Tc00.1047053506753.170 Ubiquinone biosynthesis protein COQ4 homolog 2, mitochondrial in Trypanosoma cruzi [Q4DLX3]

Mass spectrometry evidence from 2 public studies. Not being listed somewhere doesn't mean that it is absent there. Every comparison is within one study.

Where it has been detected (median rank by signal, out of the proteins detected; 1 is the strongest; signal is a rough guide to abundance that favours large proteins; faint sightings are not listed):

cultured cells; no. 740 of 1900 (1 study)
amastigotes; no. 1500 of 4700 (1 study)
cultured cells; no. 1200 of 1900 (1 study)
trypomastigotes; no. 1900 of 3400 (1 study)
epimastigotes; no. 3500 of 7500 (1 study)